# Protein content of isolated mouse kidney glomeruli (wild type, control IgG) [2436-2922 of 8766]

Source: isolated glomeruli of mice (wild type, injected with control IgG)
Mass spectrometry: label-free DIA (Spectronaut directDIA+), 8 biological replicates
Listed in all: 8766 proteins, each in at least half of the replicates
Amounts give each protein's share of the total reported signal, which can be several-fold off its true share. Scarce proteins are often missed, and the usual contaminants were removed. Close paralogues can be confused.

| Rank | Gene | Abundance (ppm) | Seen in |
| --- | --- | --- | --- |
| 2436 | Srsf9 | 36 | 8/8 |
| 2437 | Fbxo22 | 36 | 8/8 |
| 2438 | Sh3bp1 | 36 | 8/8 |
| 2439 | Fbn2 | 36 | 8/8 |
| 2440 | Fdxr | 36 | 8/8 |
| 2441 | Wdfy1 | 36 | 8/8 |
| 2442 | Metap2 | 36 | 8/8 |
| 2443 | Sash1 | 36 | 8/8 |
| 2444 | Srsf10 | 36 | 8/8 |
| 2445 | Mta3 | 36 | 8/8 |
| 2446 | Supt4h1a/Supt4h1b | 36 | 8/8 |
| 2447 | Sf3b4 | 36 | 8/8 |
| 2448 | Ndufa7 | 36 | 8/8 |
| 2449 | Vti1b | 36 | 8/8 |
| 2450 | Gimap5 | 36 | 8/8 |
| 2451 | Gtf3c4 | 36 | 8/8 |
| 2452 | Mcf2l | 36 | 8/8 |
| 2453 | Apoo | 36 | 8/8 |
| 2454 | Gss | 36 | 8/8 |
| 2455 | Atp6v1g1 | 36 | 8/8 |
| 2456 | Dnajb4 | 36 | 8/8 |
| 2457 | Mob1a | 36 | 8/8 |
| 2458 | Itprid2 | 35 | 8/8 |
| 2459 | Slc8a1 | 35 | 8/8 |
| 2460 | Abcb7 | 35 | 8/8 |
| 2461 | Pgm5 | 35 | 8/8 |
| 2462 | Cstf3 | 35 | 8/8 |
| 2463 | P01756 | 35 | 8/8 |
| 2464 | Vps16 | 35 | 8/8 |
| 2465 | Ddx41 | 35 | 8/8 |
| 2466 | Hexim1 | 35 | 8/8 |
| 2467 | Iqsec1 | 35 | 8/8 |
| 2468 | Gmpr2 | 35 | 8/8 |
| 2469 | Prrc2c | 35 | 8/8 |
| 2470 | Dpf2 | 35 | 8/8 |
| 2471 | C1qtnf1 | 35 | 8/8 |
| 2472 | Mycbp | 35 | 8/8 |
| 2473 | Ppfibp2 | 35 | 8/8 |
| 2474 | Ncbp2 | 35 | 8/8 |
| 2475 | Capn5 | 35 | 8/8 |
| 2476 | Fkbp8 | 35 | 8/8 |
| 2477 | Bola1 | 35 | 8/8 |
| 2478 | Ampd3 | 35 | 8/8 |
| 2479 | Pld3 | 35 | 8/8 |
| 2480 | Cmtr1 | 35 | 8/8 |
| 2481 | Cobll1 | 35 | 8/8 |
| 2482 | Scamp1 | 35 | 8/8 |
| 2483 | Sirt2 | 35 | 8/8 |
| 2484 | Cirbp | 35 | 8/8 |
| 2485 | Iscu | 35 | 8/8 |
| 2486 | Tmbim6 | 35 | 8/8 |
| 2487 | Pycr2 | 35 | 8/8 |
| 2488 | Pkp4 | 35 | 8/8 |
| 2489 | Cnksr3 | 35 | 8/8 |
| 2490 | Slc4a4 | 35 | 8/8 |
| 2491 | Fnta | 35 | 8/8 |
| 2492 | Cavin3 | 35 | 8/8 |
| 2493 | Ccdc47 | 35 | 8/8 |
| 2494 | Nenf | 35 | 8/8 |
| 2495 | Rmdn3 | 35 | 8/8 |
| 2496 | Csnk2a2 | 35 | 8/8 |
| 2497 | Nipbl | 35 | 8/8 |
| 2498 | Btnl9 | 35 | 8/8 |
| 2499 | Bcl7c | 34 | 8/8 |
| 2500 | Tbc1d10a | 34 | 8/8 |
| 2501 | Pdhx | 34 | 8/8 |
| 2502 | Casp3 | 34 | 8/8 |
| 2503 | Sec63 | 34 | 8/8 |
| 2504 | Dnajc13 | 34 | 8/8 |
| 2505 | Ecpas | 34 | 8/8 |
| 2506 | Ndufb2 | 34 | 8/8 |
| 2507 | Unc119 | 34 | 8/8 |
| 2508 | Ctdsp1 | 34 | 8/8 |
| 2509 | Mbd2 | 34 | 8/8 |
| 2510 | Kdm1a | 34 | 8/8 |
| 2511 | Cdc42ep4 | 34 | 8/8 |
| 2512 | Xpo7 | 34 | 8/8 |
| 2513 | Rab3a | 34 | 8/8 |
| 2514 | Exoc4 | 34 | 8/8 |
| 2515 | Ncald | 34 | 8/8 |
| 2516 | Ubxn7 | 34 | 8/8 |
| 2517 | Trappc12 | 34 | 8/8 |
| 2518 | Gstz1 | 34 | 8/8 |
| 2519 | Anpep | 34 | 8/8 |
| 2520 | Serpinb6b | 34 | 8/8 |
| 2521 | Akt1 | 34 | 8/8 |
| 2522 | Gcsh | 34 | 8/8 |
| 2523 | Bicd2 | 34 | 8/8 |
| 2524 | Vps33a | 34 | 8/8 |
| 2525 | Fbxo6 | 34 | 8/8 |
| 2526 | Dock8 | 34 | 8/8 |
| 2527 | Tpp2 | 34 | 8/8 |
| 2528 | Ccdc93 | 34 | 8/8 |
| 2529 | Ddx18 | 34 | 8/8 |
| 2530 | Insr | 34 | 8/8 |
| 2531 | Aurkb | 34 | 6/8 |
| 2532 | Cnp | 34 | 8/8 |
| 2533 | Pnpla6 | 34 | 8/8 |
| 2534 | Cep135 | 34 | 8/8 |
| 2535 | Adpgk | 34 | 8/8 |
| 2536 | App | 34 | 8/8 |
| 2537 | Slc25a46 | 34 | 8/8 |
| 2538 | Kif3b | 34 | 8/8 |
| 2539 | Rps29 | 34 | 8/8 |
| 2540 | Thoc1 | 34 | 8/8 |
| 2541 | Rab3gap2 | 34 | 8/8 |
| 2542 | Stau1 | 34 | 8/8 |
| 2543 | Fchsd2 | 34 | 8/8 |
| 2544 | Trappc8 | 33 | 8/8 |
| 2545 | Rbm12 | 33 | 8/8 |
| 2546 | Ndufv3 | 33 | 8/8 |
| 2547 | Ctsa | 33 | 8/8 |
| 2548 | Frmpd1 | 33 | 8/8 |
| 2549 | Dhx29 | 33 | 8/8 |
| 2550 | Nbeal1 | 33 | 8/8 |
| 2551 | Vamp3 | 33 | 8/8 |
| 2552 | Lsm3 | 33 | 8/8 |
| 2553 | Dapk3 | 33 | 8/8 |
| 2554 | Mindy1 | 33 | 8/8 |
| 2555 | Gtf2b | 33 | 8/8 |
| 2556 | Dop1b | 33 | 8/8 |
| 2557 | Inpp5f | 33 | 8/8 |
| 2558 | Mbl2 | 33 | 8/8 |
| 2559 | Dennd3 | 33 | 8/8 |
| 2560 | Ctnnbl1 | 33 | 8/8 |
| 2561 | Slc27a3 | 33 | 8/8 |
| 2562 | Ranbp3 | 33 | 8/8 |
| 2563 | Ptprj | 33 | 8/8 |
| 2564 | Metap1 | 33 | 8/8 |
| 2565 | Prkra | 33 | 8/8 |
| 2566 | Ralgapb | 33 | 8/8 |
| 2567 | Limd1 | 33 | 8/8 |
| 2568 | Foxk1 | 33 | 8/8 |
| 2569 | Apob | 33 | 8/8 |
| 2570 | Supt6h | 33 | 8/8 |
| 2571 | Mrs2 | 33 | 8/8 |
| 2572 | Prodh | 33 | 8/8 |
| 2573 | Mpst | 33 | 8/8 |
| 2574 | Pde3a | 33 | 8/8 |
| 2575 | Pbxip1 | 33 | 8/8 |
| 2576 | Clpb | 33 | 8/8 |
| 2577 | Atxn10 | 33 | 8/8 |
| 2578 | Dip2c | 33 | 8/8 |
| 2579 | Fkbp5 | 33 | 8/8 |
| 2580 | Cdh5 | 33 | 8/8 |
| 2581 | Eno3 | 33 | 8/8 |
| 2582 | Ogt | 33 | 8/8 |
| 2583 | Bud31 | 33 | 8/8 |
| 2584 | Ipo7 | 33 | 8/8 |
| 2585 | Ptprm | 33 | 8/8 |
| 2586 | Ano10 | 33 | 8/8 |
| 2587 | Sh3bgrl3 | 33 | 8/8 |
| 2588 | Slain2 | 33 | 8/8 |
| 2589 | Snu13 | 32 | 8/8 |
| 2590 | Pdxdc1 | 32 | 8/8 |
| 2591 | Zfr | 32 | 8/8 |
| 2592 | Skic8 | 32 | 8/8 |
| 2593 | Hdac2 | 32 | 8/8 |
| 2594 | Tpt1 | 32 | 8/8 |
| 2595 | Mbnl1 | 32 | 8/8 |
| 2596 | Gk | 32 | 8/8 |
| 2597 | Ces1d | 32 | 8/8 |
| 2598 | Gstk1 | 32 | 8/8 |
| 2599 | Ikbkb | 32 | 8/8 |
| 2600 | Nsun2 | 32 | 8/8 |
| 2601 | Echdc2 | 32 | 8/8 |
| 2602 | Ptprg | 32 | 8/8 |
| 2603 | Gfm1 | 32 | 8/8 |
| 2604 | Rab8b | 32 | 8/8 |
| 2605 | Prex2 | 32 | 8/8 |
| 2606 | Rad23a | 32 | 8/8 |
| 2607 | Npr3 | 32 | 8/8 |
| 2608 | Elmo1 | 32 | 8/8 |
| 2609 | Arhgap31 | 32 | 8/8 |
| 2610 | Wdr13 | 32 | 8/8 |
| 2611 | Commd3 | 32 | 8/8 |
| 2612 | Prune1 | 32 | 8/8 |
| 2613 | Eml3 | 32 | 8/8 |
| 2614 | Snx4 | 32 | 8/8 |
| 2615 | Wwp1 | 32 | 8/8 |
| 2616 | Cpox | 32 | 8/8 |
| 2617 | Slc6a19 | 32 | 8/8 |
| 2618 | Dock5 | 32 | 8/8 |
| 2619 | Inf2 | 32 | 8/8 |
| 2620 | Pfkp | 32 | 8/8 |
| 2621 | Dctn3 | 32 | 8/8 |
| 2622 | Cul1 | 32 | 8/8 |
| 2623 | Dnaja3 | 32 | 8/8 |
| 2624 | Nme3 | 32 | 8/8 |
| 2625 | Itga7 | 32 | 8/8 |
| 2626 | Lgals3bp | 32 | 8/8 |
| 2627 | Syp | 32 | 8/8 |
| 2628 | Cyp2d22 | 32 | 8/8 |
| 2629 | Sec24d | 32 | 8/8 |
| 2630 | Nop2 | 32 | 8/8 |
| 2631 | Igkv2-137 | 32 | 8/8 |
| 2632 | Sh3tc1 | 32 | 8/8 |
| 2633 | Coro2a | 32 | 8/8 |
| 2634 | Pdk3 | 32 | 8/8 |
| 2635 | Gabpa | 32 | 8/8 |
| 2636 | Gak | 32 | 8/8 |
| 2637 | Serpinc1 | 32 | 8/8 |
| 2638 | Arap3 | 32 | 8/8 |
| 2639 | Specc1 | 31 | 8/8 |
| 2640 | Slc25a23 | 31 | 8/8 |
| 2641 | Plvap | 31 | 8/8 |
| 2642 | Col12a1 | 31 | 8/8 |
| 2643 | Ap3m1 | 31 | 8/8 |
| 2644 | Ppp1r11 | 31 | 8/8 |
| 2645 | Uchl5 | 31 | 8/8 |
| 2646 | Mospd2 | 31 | 8/8 |
| 2647 | Urod | 31 | 8/8 |
| 2648 | Gsto1 | 31 | 8/8 |
| 2649 | Tubb6 | 31 | 8/8 |
| 2650 | Pik3r1 | 31 | 8/8 |
| 2651 | Erg | 31 | 8/8 |
| 2652 | Eif1a | 31 | 8/8 |
| 2653 | Ndufaf2 | 31 | 8/8 |
| 2654 | Vps35l | 31 | 8/8 |
| 2655 | Pnpt1 | 31 | 8/8 |
| 2656 | Ppm1g | 31 | 8/8 |
| 2657 | Cbr4 | 31 | 8/8 |
| 2658 | Nup98 | 31 | 8/8 |
| 2659 | Mon2 | 31 | 8/8 |
| 2660 | Micos13 | 31 | 8/8 |
| 2661 | Nup88 | 31 | 8/8 |
| 2662 | Apon | 31 | 8/8 |
| 2663 | Dnajb6 | 31 | 8/8 |
| 2664 | Golga7 | 31 | 8/8 |
| 2665 | Stk3 | 31 | 8/8 |
| 2666 | Mrc2 | 31 | 8/8 |
| 2667 | Adrm1 | 31 | 8/8 |
| 2668 | Cux1 | 31 | 8/8 |
| 2669 | B3glct | 31 | 8/8 |
| 2670 | Slc12a9 | 31 | 8/8 |
| 2671 | Gbe1 | 31 | 8/8 |
| 2672 | Smg6 | 31 | 8/8 |
| 2673 | Clcc1 | 31 | 8/8 |
| 2674 | Surf4 | 31 | 8/8 |
| 2675 | Man2b2 | 31 | 8/8 |
| 2676 | Frmd8 | 31 | 8/8 |
| 2677 | Ankhd1 | 31 | 8/8 |
| 2678 | Nek9 | 31 | 8/8 |
| 2679 | Cdk5 | 31 | 8/8 |
| 2680 | Nr3c1 | 31 | 8/8 |
| 2681 | Rps15 | 31 | 8/8 |
| 2682 | Plscr4 | 31 | 8/8 |
| 2683 | Tpmt | 31 | 8/8 |
| 2684 | Sugct | 30 | 8/8 |
| 2685 | Pfn2 | 30 | 8/8 |
| 2686 | D2hgdh | 30 | 8/8 |
| 2687 | Ndrg2 | 30 | 8/8 |
| 2688 | Impdh2 | 30 | 8/8 |
| 2689 | Map2k4 | 30 | 8/8 |
| 2690 | Scamp2 | 30 | 8/8 |
| 2691 | Htra2 | 30 | 8/8 |
| 2692 | Chchd4 | 30 | 8/8 |
| 2693 | Ubap2l | 30 | 8/8 |
| 2694 | Babam2 | 30 | 8/8 |
| 2695 | Cdc16 | 30 | 8/8 |
| 2696 | Prpf38a | 30 | 8/8 |
| 2697 | Arhgap18 | 30 | 8/8 |
| 2698 | Man1b1 | 30 | 8/8 |
| 2699 | Renbp | 30 | 8/8 |
| 2700 | Wdr48 | 30 | 8/8 |
| 2701 | Nos1ap | 30 | 8/8 |
| 2702 | Stk38 | 30 | 8/8 |
| 2703 | Tmem26 | 30 | 8/8 |
| 2704 | Usp24 | 30 | 8/8 |
| 2705 | Stat6 | 30 | 8/8 |
| 2706 | Trim56 | 30 | 8/8 |
| 2707 | Rexo2 | 30 | 8/8 |
| 2708 | Cystm1 | 30 | 8/8 |
| 2709 | Trappc13 | 30 | 8/8 |
| 2710 | Mtfr1l | 30 | 8/8 |
| 2711 | Stat5b | 30 | 8/8 |
| 2712 | Epha6 | 30 | 8/8 |
| 2713 | Fabp1 | 30 | 8/8 |
| 2714 | Polr2c | 30 | 8/8 |
| 2715 | Stmn1 | 30 | 8/8 |
| 2716 | Tmem181a | 30 | 8/8 |
| 2717 | Echdc1 | 30 | 8/8 |
| 2718 | Znf768 | 30 | 8/8 |
| 2719 | Ythdf3 | 30 | 8/8 |
| 2720 | Poglut3 | 30 | 8/8 |
| 2721 | Atad1 | 30 | 8/8 |
| 2722 | Nab2 | 30 | 8/8 |
| 2723 | Fmnl3 | 30 | 8/8 |
| 2724 | Gmfg | 30 | 8/8 |
| 2725 | Fmr1 | 30 | 8/8 |
| 2726 | Asap1 | 30 | 8/8 |
| 2727 | Igkv6-15 | 30 | 8/8 |
| 2728 | Plekha5 | 30 | 8/8 |
| 2729 | Thoc2 | 30 | 8/8 |
| 2730 | Rimoc1 | 29 | 8/8 |
| 2731 | Mettl26 | 29 | 8/8 |
| 2732 | Poglut1 | 29 | 8/8 |
| 2733 | Snap29 | 29 | 8/8 |
| 2734 | Epb41l3 | 29 | 8/8 |
| 2735 | Arid1a | 29 | 8/8 |
| 2736 | Washc5 | 29 | 8/8 |
| 2737 | Impdh1 | 29 | 8/8 |
| 2738 | Ptprd | 29 | 8/8 |
| 2739 | Cog7 | 29 | 8/8 |
| 2740 | Igtp | 29 | 8/8 |
| 2741 | Rab23 | 29 | 8/8 |
| 2742 | Tppp | 29 | 8/8 |
| 2743 | Stim1 | 29 | 8/8 |
| 2744 | Cab39l | 29 | 8/8 |
| 2745 | Ctps2 | 29 | 8/8 |
| 2746 | Tbc1d17 | 29 | 8/8 |
| 2747 | Cryzl2 | 29 | 8/8 |
| 2748 | Ufd1 | 29 | 8/8 |
| 2749 | Ahcyl2 | 29 | 8/8 |
| 2750 | Golga3 | 29 | 8/8 |
| 2751 | Smpd4 | 29 | 8/8 |
| 2752 | Xpo5 | 29 | 8/8 |
| 2753 | Ccnyl1 | 29 | 8/8 |
| 2754 | Ubl5 | 29 | 8/8 |
| 2755 | Chd8 | 29 | 8/8 |
| 2756 | Cert1 | 29 | 8/8 |
| 2757 | Ier3ip1 | 29 | 8/8 |
| 2758 | Marcks | 29 | 8/8 |
| 2759 | C8g | 29 | 8/8 |
| 2760 | Kdsr | 29 | 8/8 |
| 2761 | Tsfm | 29 | 8/8 |
| 2762 | Wnk1 | 29 | 8/8 |
| 2763 | H2-D1 | 29 | 8/8 |
| 2764 | Spryd4 | 29 | 8/8 |
| 2765 | Vta1 | 29 | 8/8 |
| 2766 | Pabpc4 | 29 | 8/8 |
| 2767 | Tial1 | 29 | 8/8 |
| 2768 | Fbxl20 | 29 | 8/8 |
| 2769 | Gopc | 29 | 8/8 |
| 2770 | Dis3 | 29 | 8/8 |
| 2771 | Ilvbl | 29 | 8/8 |
| 2772 | Vps52 | 29 | 8/8 |
| 2773 | Serinc1 | 29 | 8/8 |
| 2774 | Sart1 | 29 | 8/8 |
| 2775 | Sptlc2 | 29 | 8/8 |
| 2776 | Cyth3 | 29 | 8/8 |
| 2777 | Gstm5 | 29 | 8/8 |
| 2778 | Ssbp1 | 29 | 8/8 |
| 2779 | Rem1 | 29 | 8/8 |
| 2780 | Rabgap1 | 29 | 8/8 |
| 2781 | Anp32e | 29 | 8/8 |
| 2782 | Sccpdh | 29 | 8/8 |
| 2783 | Crot | 29 | 8/8 |
| 2784 | Ighg1 | 29 | 8/8 |
| 2785 | Mark1 | 29 | 8/8 |
| 2786 | Kras | 29 | 8/8 |
| 2787 | Mapk9 | 29 | 8/8 |
| 2788 | Srrm1 | 28 | 8/8 |
| 2789 | Sdf2l1 | 28 | 8/8 |
| 2790 | Stk39 | 28 | 8/8 |
| 2791 | Alg5 | 28 | 8/8 |
| 2792 | Sin3a | 28 | 8/8 |
| 2793 | Dhdds | 28 | 8/8 |
| 2794 | Svil | 28 | 8/8 |
| 2795 | Fahd2a | 28 | 8/8 |
| 2796 | Arhgap27 | 28 | 8/8 |
| 2797 | Tbxa2r | 28 | 8/8 |
| 2798 | Cers2 | 28 | 8/8 |
| 2799 | Mif | 28 | 8/8 |
| 2800 | Irf3 | 28 | 8/8 |
| 2801 | Stat2 | 28 | 8/8 |
| 2802 | Mrpl51 | 28 | 8/8 |
| 2803 | Csnk2b | 28 | 8/8 |
| 2804 | Rab4a | 28 | 8/8 |
| 2805 | Lmf1 | 28 | 8/8 |
| 2806 | Gmpr | 28 | 8/8 |
| 2807 | Tmx2 | 28 | 8/8 |
| 2808 | Tle1 | 28 | 8/8 |
| 2809 | Ifi203 | 28 | 8/8 |
| 2810 | Tor3a | 28 | 8/8 |
| 2811 | Lrrc57 | 28 | 8/8 |
| 2812 | Rab3gap1 | 28 | 8/8 |
| 2813 | Znfx1 | 28 | 8/8 |
| 2814 | Adprs | 28 | 8/8 |
| 2815 | Mpdz | 28 | 8/8 |
| 2816 | Raver1 | 28 | 8/8 |
| 2817 | Trip12 | 28 | 8/8 |
| 2818 | Hikeshi | 28 | 8/8 |
| 2819 | Creld2 | 28 | 8/8 |
| 2820 | Irgm2 | 28 | 8/8 |
| 2821 | Acaa1a | 28 | 8/8 |
| 2822 | Commd2 | 28 | 8/8 |
| 2823 | Smarce1 | 28 | 8/8 |
| 2824 | Arpp19 | 28 | 8/8 |
| 2825 | Nolc1 | 28 | 8/8 |
| 2826 | Scpep1 | 28 | 8/8 |
| 2827 | Man1a2 | 28 | 8/8 |
| 2828 | Gclc | 28 | 8/8 |
| 2829 | Exoc5 | 28 | 8/8 |
| 2830 | Arfgef2 | 28 | 8/8 |
| 2831 | Zc3h7b | 28 | 8/8 |
| 2832 | Phpt1 | 28 | 8/8 |
| 2833 | Dcaf7 | 28 | 8/8 |
| 2834 | Fndc3b | 28 | 8/8 |
| 2835 | Grk5 | 28 | 8/8 |
| 2836 | Parp9 | 28 | 8/8 |
| 2837 | Patj | 28 | 8/8 |
| 2838 | Ctdp1 | 28 | 8/8 |
| 2839 | Ipo9 | 28 | 8/8 |
| 2840 | Gipc1 | 28 | 8/8 |
| 2841 | Pip4p2 | 28 | 8/8 |
| 2842 | Ric8a | 28 | 8/8 |
| 2843 | Gimap8 | 28 | 8/8 |
| 2844 | Ormdl3 | 28 | 8/8 |
| 2845 | Slc66a2 | 28 | 8/8 |
| 2846 | Micall2 | 28 | 8/8 |
| 2847 | Cdv3 | 28 | 8/8 |
| 2848 | Mcfd2 | 28 | 8/8 |
| 2849 | Nt5c2 | 28 | 8/8 |
| 2850 | Cherp | 28 | 8/8 |
| 2851 | Rdh1 | 28 | 8/8 |
| 2852 | Abcd3 | 28 | 8/8 |
| 2853 | Macrod1 | 28 | 8/8 |
| 2854 | Fndc3a | 27 | 8/8 |
| 2855 | Atp6v0a4 | 27 | 8/8 |
| 2856 | Stag2 | 27 | 8/8 |
| 2857 | Ecm1 | 27 | 8/8 |
| 2858 | Cyp27a1 | 27 | 8/8 |
| 2859 | Tbcd | 27 | 8/8 |
| 2860 | Rbmxl1 | 27 | 8/8 |
| 2861 | Ebp | 27 | 8/8 |
| 2862 | Cryzl1 | 27 | 8/8 |
| 2863 | Bcl7b | 27 | 8/8 |
| 2864 | Nmi | 27 | 8/8 |
| 2865 | Spin1 | 27 | 8/8 |
| 2866 | Rasa1 | 27 | 8/8 |
| 2867 | Piezo1 | 27 | 8/8 |
| 2868 | Syde1 | 27 | 8/8 |
| 2869 | Agpat1 | 27 | 8/8 |
| 2870 | Chordc1 | 27 | 8/8 |
| 2871 | Frem2 | 27 | 8/8 |
| 2872 | Exosc8 | 27 | 8/8 |
| 2873 | Polr2f | 27 | 8/8 |
| 2874 | Naa50 | 27 | 8/8 |
| 2875 | Adgrl2 | 27 | 8/8 |
| 2876 | Cand2 | 27 | 8/8 |
| 2877 | Haao | 27 | 8/8 |
| 2878 | Napsa | 27 | 8/8 |
| 2879 | Kcp | 27 | 8/8 |
| 2880 | Tbcc | 27 | 8/8 |
| 2881 | Mgat5 | 27 | 8/8 |
| 2882 | P18528 | 27 | 8/8 |
| 2883 | Inppl1 | 27 | 8/8 |
| 2884 | Bcap31 | 27 | 8/8 |
| 2885 | Atp13a3 | 27 | 8/8 |
| 2886 | Wdfy3 | 27 | 8/8 |
| 2887 | Sec24b | 27 | 8/8 |
| 2888 | Serbp1 | 27 | 8/8 |
| 2889 | Mrps34 | 27 | 8/8 |
| 2890 | Amdhd2 | 27 | 8/8 |
| 2891 | Pcif1 | 27 | 8/8 |
| 2892 | Ncam1 | 27 | 8/8 |
| 2893 | C2cd2 | 27 | 8/8 |
| 2894 | Pcdh12 | 27 | 8/8 |
| 2895 | Kpna3 | 27 | 8/8 |
| 2896 | Sec16a | 27 | 8/8 |
| 2897 | Scarf2 | 27 | 8/8 |
| 2898 | Fzd2 | 27 | 8/8 |
| 2899 | Nmt1 | 27 | 8/8 |
| 2900 | Dctn5 | 27 | 8/8 |
| 2901 | Mrpl9 | 27 | 8/8 |
| 2902 | Acsm1 | 27 | 8/8 |
| 2903 | Rab43 | 27 | 8/8 |
| 2904 | Cdkn1b | 27 | 8/8 |
| 2905 | Arhgap26 | 27 | 8/8 |
| 2906 | Golgb1 | 27 | 8/8 |
| 2907 | Sqstm1 | 27 | 8/8 |
| 2908 | Nexn | 27 | 8/8 |
| 2909 | Tmsb4x | 27 | 8/8 |
| 2910 | Fnbp1 | 27 | 8/8 |
| 2911 | Akap8 | 27 | 8/8 |
| 2912 | Efnb2 | 27 | 8/8 |
| 2913 | Osgep | 27 | 8/8 |
| 2914 | Hcfc2 | 26 | 8/8 |
| 2915 | Parp12 | 26 | 8/8 |
| 2916 | Slc5a2 | 26 | 8/8 |
| 2917 | Epn1 | 26 | 8/8 |
| 2918 | Acsm3 | 26 | 8/8 |
| 2919 | Stam2 | 26 | 8/8 |
| 2920 | Cd93 | 26 | 8/8 |
| 2921 | Ttc7b | 26 | 8/8 |
| 2922 | Tmtc3 | 26 | 8/8 |